SH3BGR (SH3 domain binding glutamate rich protein), Sus scrofa

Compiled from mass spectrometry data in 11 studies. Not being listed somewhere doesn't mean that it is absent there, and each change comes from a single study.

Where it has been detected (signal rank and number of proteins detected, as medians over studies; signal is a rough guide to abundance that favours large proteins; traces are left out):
skeletal muscle — no. 120 of 780 (1 study)
fermented sausage (Sus scrofa with Lactococcus lactis) — no. 200 of 1900 (1 study)
longissimus dorsi muscle — no. 550 of 5100 (1 study)
right ventricle — no. 560 of 5000 (1 study)
skeletal muscle — no. 340 of 1900 (2 studies, 320 to 360)
heart — no. 310 of 1400 (1 study)
left atrium — no. 780 of 5200 (1 study)
left ventricle — no. 780 of 5000 (1 study)
heart left ventricle — no. 540 of 2400 (2 studies, 480 to 610)
right atrium — no. 860 of 5200 (1 study)
vocal fold — no. 530 of 1600 (1 study)
heart — no. 940 of 2400 (1 study)
pituitary gland — no. 2400 of 6400 (1 study)

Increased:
6 months vs 0 months old, large-body Lijiang pigs — longissimus dorsi muscle of large-body Lijiang pigs — 4.3-fold (n=3)
6 months vs 0 months old, small-body Lijiang pigs — longissimus dorsi muscle of small-body Lijiang pigs — 4-fold (n=3)

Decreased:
Duchenne muscular dystrophy model (DMD exon 52 deletion) vs wild type — skeletal muscle (tibialis cranialis) of 3.5-month-old pigs — 2.3-fold (n=3)